## EXOC3 – Exocyst complex component 3 in Sus scrofa

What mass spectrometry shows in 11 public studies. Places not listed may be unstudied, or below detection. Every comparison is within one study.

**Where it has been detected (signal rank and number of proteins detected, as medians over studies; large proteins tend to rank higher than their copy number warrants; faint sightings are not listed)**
  caudate nucleus [no. 270 of 5100 (1 study)]
  cerebral cortex [no. 1800 of 4600 (1 study)]
  kidney [no. 1600 of 3300 (1 study)]
  lung [no. 1600 of 2800 (2 studies, 590 to 2500)]
  anterior pituitary cells [no. 2900 of 6400 (1 study)]
  pancreatic ductal organoids [no. 3300 of 8300 (1 study)]
  lung [no. 2900 of 6100 (1 study)]
  pancreas [no. 3000 of 6500 (2 studies, 2700 to 3300)]
  liver [no. 3100 of 5600 (1 study)]
  endometrium [no. 3500 of 5100 (1 study)]